yhfK, Uncharacterized protein YhfK in Escherichia coli [P45537]

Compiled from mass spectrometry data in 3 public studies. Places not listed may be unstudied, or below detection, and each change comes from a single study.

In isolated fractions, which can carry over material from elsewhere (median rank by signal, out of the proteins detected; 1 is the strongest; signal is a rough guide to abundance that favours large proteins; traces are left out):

- cultured cells, membrane vesicles, gradient fraction 4  rank 480 of 2000 (1 study)
- cultured cells, membrane vesicles, gradient fraction 5  rank 540 of 2000 (1 study)

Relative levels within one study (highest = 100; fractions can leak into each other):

- fractions of cultured cells: membrane vesicles, gradient fraction 4 100, membrane vesicles, gradient fraction 3 84, membrane vesicles, gradient fraction 5 81, membrane vesicles, gradient fraction 6 61, down to membrane vesicles, gradient fraction 8 25

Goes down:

- editing-deficient IleRS vs wild-type IleRS, both with clpB deletion and norvaline added, in Escherichia coli K-12 cells: 1.6x (n=4)
- norvaline added vs no addition, editing-deficient IleRS with clpB deletion, in Escherichia coli K-12 cells: 1.7x (n=4)

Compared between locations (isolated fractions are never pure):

- Tris/Triton X-100-soluble fraction vs Tris-soluble fraction, in Escherichia coli K-12 MG1655 cells grown in LB to early stationary phase: quantified only in Triton-soluble (n=3)